Chlorocebus sabaeus PSMC6 – Proteasome 26S subunit, ATPase 6

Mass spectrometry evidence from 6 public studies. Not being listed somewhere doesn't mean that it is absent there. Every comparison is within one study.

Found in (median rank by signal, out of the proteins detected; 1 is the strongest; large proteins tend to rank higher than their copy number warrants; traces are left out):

* Vero E6 cells (Chlorocebus sabaeus with Severe acute respiratory syndrome coronavirus 2) | rank 460 of 4300 (5 studies, 350 to 2200)
* COS-7 cells | rank 650 of 7900 (1 study)
* Vero E6 cells | rank 1600 of 5100 (2 studies, 730 to 2400)